== YNR021W UPF0674 endoplasmic reticulum membrane protein YNR021W in Saccharomyces cerevisiae [P53723] ==

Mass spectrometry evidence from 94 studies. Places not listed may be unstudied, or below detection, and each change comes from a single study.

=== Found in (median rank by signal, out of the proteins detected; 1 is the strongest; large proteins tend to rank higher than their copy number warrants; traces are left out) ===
- cultured cells	#710 of 3000 (76 studies, middle half 610 to 980)
- meiotic cells	#790 of 2600 (1 study)
- colonies	#1100 of 2500 (1 study)

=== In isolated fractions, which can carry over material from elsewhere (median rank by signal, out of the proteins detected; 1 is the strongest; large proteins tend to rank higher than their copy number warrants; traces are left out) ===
- cultured cells, ER membranes, Rtn1 immunoisolation	#46 of 1600 (1 study)
- cultured cells, vacuolar membrane	#74 of 2600 (1 study)
- cultured cells, ER membranes, Elo3 immunoisolation	#74 of 2100 (1 study)
- cultured cells, 6,000 g pellet	#220 of 4000 (1 study)
- cultured cells, carbonate-washed membranes	#210 of 2900 (1 study)
- cultured cells, vacuoles	#200 of 2000 (3 studies, 200 to 270)
- cultured cells, 3,000 g pellet	#310 of 3900 (1 study)
- cultured cells, 1,000 g pellet	#330 of 3900 (1 study)
- cultured cells, 12,000 g pellet	#330 of 3600 (1 study)
- cultured cells, insoluble fraction	#350 of 3000 (2 studies, 340 to 350)
- cultured cells, mitochondria	#400 of 2900 (4 studies, 210 to 530)
- cultured cells, nucleus	#450 of 3400 (2 studies, 410 to 490)
- cultured cells, pellet fraction (high molecular weight complexes)	#240 of 830 (1 study)
- cultured cells, ribosomes	#410 of 1900 (1 study)
- cultured cells, crude membranes	#650 of 3500 (1 study)
- cultured cells, chromatin	#760 of 4000 (1 study)
- cultured cells, soluble fraction	#540 of 1800 (1 study)
- cultured cells, 24,000 g pellet	#750 of 3400 (1 study)

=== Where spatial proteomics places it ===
- endoplasmic reticulum	yeast cells

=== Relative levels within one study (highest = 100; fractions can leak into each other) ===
- fractions of cultured cells: ER membranes, Rtn1 immunoisolation 100, carbonate-washed membranes 18, crude membranes 7, whole 3
- fractions of cultured cells: 6,000 g pellet 100, 3,000 g pellet 82, 1,000 g pellet 74, 12,000 g pellet 46, down to 78,000 g pellet 1

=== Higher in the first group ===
- nitrogen limitation (C/N 50) vs carbon limitation — Saccharomyces cerevisiae chemostat cultures at dilution rate 0.2 per hour — 1.5× (n=2)

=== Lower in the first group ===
- 46 °C for 30 min vs 25 °C — soluble fraction of Saccharomyces cerevisiae cultures — 5.5× (n=3)
- 37 °C for 60 min vs 25 °C, Hsf1-depleted Msn2/4-deleted cells — Saccharomyces cerevisiae cells — 1.7× (n=3)
- Hsf1 depletion with Msn2/Msn4 deletion vs wild type, at 37 °C for 60 min — Saccharomyces cerevisiae cells — 1.7× (n=3)
- desiccated and rehydrated soluble fraction vs total lysate — clarified lysate of Saccharomyces cerevisiae BY4742 cells from log-phase culture — 9.3× (n=3)

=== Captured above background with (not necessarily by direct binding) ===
- His-Hsc82 pull-down vs untagged strain pull-down — cobalt-affinity pull-downs from UV-irradiated Saccharomyces cerevisiae W303 cells — 4.6× (n=3)
- Myc-tagged N-terminal deletion Stm1 pull-down vs control pull-down — anti-Myc pull-downs from Saccharomyces cerevisiae cells — quantified only in Stm1 deltaN (n=3)
- Atg11-3GFP pull-down vs GFP alone — anti-GFP pull-downs from phosphate-starved (8 h) Saccharomyces cerevisiae cells — quantified only in Atg11-GFP (n=4)
- Phb2-FLAG pull-down vs untagged wild-type control, LDS elution — anti-FLAG pull-downs from lysed mitochondria of Saccharomyces cerevisiae — 3.3× (n=3)

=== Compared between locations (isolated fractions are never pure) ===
- pellet vs supernatant fraction, unstressed — high-speed sedimentation fractions of cross-linked lysate of Saccharomyces cerevisiae cells expressing Myc-tagged Tpk3 — 2.4× higher (n=3)
- Elo3-isolated ER membranes vs whole cell lysate — Saccharomyces cerevisiae cells expressing Elo3 bait grown in SCD complete medium — 27× higher (n=3)
- Rtn1-isolated ER membranes vs whole cell lysate — Saccharomyces cerevisiae cells expressing Rtn1 bait grown in SCD complete medium — 21× higher (n=3)